Canis lupus Dynactin subunit 1 (DCTN1)

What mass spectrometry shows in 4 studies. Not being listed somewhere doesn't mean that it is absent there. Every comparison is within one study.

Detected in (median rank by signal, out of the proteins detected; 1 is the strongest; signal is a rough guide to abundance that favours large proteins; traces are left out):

mammary tumor: #350 of 2000 (1 study)
endothelial colony-forming cells: #900 of 7200 (1 study)
MDCK cells (Canis lupus familiaris with Influenza A virus): #440 of 1300 (1 study)
SI-6 cells (Canis lupus familiaris with Influenza A virus): #480 of 1300 (1 study)

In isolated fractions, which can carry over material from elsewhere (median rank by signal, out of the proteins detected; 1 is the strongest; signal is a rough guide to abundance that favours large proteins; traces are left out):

distal colon, mucus: #1100 of 3600 (1 study)